**Plasmodium falciparum Uncharacterized protein (PF3D7_1003400) [Q8IK03]**

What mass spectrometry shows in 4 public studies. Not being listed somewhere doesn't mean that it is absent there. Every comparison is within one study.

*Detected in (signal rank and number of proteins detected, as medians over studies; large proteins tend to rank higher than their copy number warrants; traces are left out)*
gametocytes  rank 1700 of 4300 (1 study)
asexual blood stage (Plasmodium falciparum with Homo sapiens)  rank 2300 of 5900 (1 study)
cultured cells  rank 2900 of 4100 (1 study)

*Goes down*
GD1 knockout vs wild type, day 3 [Plasmodium falciparum gametocytes in cultured human red blood cells]: 1.9x (n=5)
GD1 knockout vs wild type, day 5 [Plasmodium falciparum gametocytes in cultured human red blood cells]: 2.1x (n=5)

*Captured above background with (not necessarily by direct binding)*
PhIL1-BirA-GFP with biotin vs wild-type 3D7 with biotin [streptavidin pull-downs from Plasmodium falciparum PfPhIL1-BirA-GFP blood-stage parasites vs streptavidin pull-downs from Plasmodium falciparum 3D7 blood-stage parasites]: 6.1x (n=2)
SPM3-BirA*-GFP pull-down vs parental control pull-down [streptavidin pull-downs from Plasmodium falciparum 3D7-iGP stage III gametocytes grown in human erythrocytes]: 3.9x (n=3)